Title: Vitis vinifera VIT_06s0004g06880 – RanBD1 domain-containing protein

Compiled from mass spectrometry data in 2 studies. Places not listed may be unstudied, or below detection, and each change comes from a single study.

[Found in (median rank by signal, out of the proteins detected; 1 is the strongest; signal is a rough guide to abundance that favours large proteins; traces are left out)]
• leaf petiole — no. 930 of 3900 (1 study)
• leaf petiole (Vitis vinifera with Grapevine red blotch virus) — no. 1100 of 4000 (1 study)
• berry mesocarp — no. 920 of 1400 (1 study)

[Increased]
• post-veraison vs pre-veraison, in berry mesocarp of Niagara Rosada grapevine: 1.6-fold (n=3)
• post-veraison vs veraison, in berry mesocarp of Niagara Rosada grapevine: 1.6-fold (n=3)